== Rattus norvegicus LOC100911576 (Heterogeneous nuclear ribonucleoproteins C1/C2-like) [A0A0G2K7B3] ==

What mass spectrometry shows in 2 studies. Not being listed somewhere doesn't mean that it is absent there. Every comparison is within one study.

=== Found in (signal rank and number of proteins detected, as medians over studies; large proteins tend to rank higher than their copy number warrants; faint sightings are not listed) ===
neurointermediate lobe of pituitary | #410 of 7000 (1 study)

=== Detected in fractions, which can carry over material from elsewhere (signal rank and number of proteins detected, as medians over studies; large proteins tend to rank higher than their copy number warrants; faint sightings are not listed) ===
L6 myoblasts, membranes | #360 of 6200 (1 study)

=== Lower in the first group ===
3 days of differentiation vs undifferentiated myoblasts [membrane-enriched fraction of rat L6 myoblast cell line differentiated into myotubes]: 1.6-fold (n=3)
7-day myotubes vs undifferentiated myoblasts [membrane-enriched fraction of rat L6 myoblast cell line differentiated into myotubes]: 1.4-fold (n=3)